PPIB (Peptidyl-prolyl cis-trans isomerase), Salmo salar [B5X8F5]

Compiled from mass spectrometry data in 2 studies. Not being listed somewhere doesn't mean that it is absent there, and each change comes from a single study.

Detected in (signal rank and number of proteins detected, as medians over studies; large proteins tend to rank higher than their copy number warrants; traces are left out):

• pituitary gland	rank 120 of 9400 (1 study)
• skin mucus	rank 180 of 860 (1 study)
• telencephalon	rank 800 of 9700 (1 study)
• cerebellum	rank 1000 of 9300 (1 study)
• medulla oblongata	rank 1000 of 9100 (1 study)
• optic tectum	rank 1300 of 9400 (1 study)